**Protein phosphatase 2C-like, putative (Tc00.1047053510291.30) in Trypanosoma cruzi [Q4CTM3]**

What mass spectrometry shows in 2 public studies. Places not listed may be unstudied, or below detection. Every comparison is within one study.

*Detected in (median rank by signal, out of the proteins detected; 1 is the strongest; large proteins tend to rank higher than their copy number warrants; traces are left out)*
- epimastigotes [no. 2300 of 7500 (1 study)]
- cultured cells (Trypanosoma cruzi with Rattus norvegicus) [no. 1600 of 3100 (1 study)]
- cultured cells [no. 1900 of 3200 (1 study)]
- trypomastigotes [no. 2000 of 3400 (1 study)]
- amastigotes [no. 3000 of 4700 (1 study)]

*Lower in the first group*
- amastigote vs epimastigote stage, in Trypanosoma cruzi CL Brener parasites: 1.7x (n=8)